**CCT5 – Chaperonin containing TCP1 subunit 5, Chlorocebus sabaeus [A0A0D9RXL9]**

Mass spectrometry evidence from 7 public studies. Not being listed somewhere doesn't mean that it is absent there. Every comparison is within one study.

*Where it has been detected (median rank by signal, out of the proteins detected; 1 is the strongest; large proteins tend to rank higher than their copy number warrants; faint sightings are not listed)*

Vero E6 cells (Chlorocebus sabaeus with Severe acute respiratory syndrome coronavirus 2) — no. 82 of 2900 (6 studies, 65 to 210)
Vero E6 cells — no. 240 of 5100 (2 studies, 85 to 400)
COS-7 cells — no. 360 of 7900 (1 study)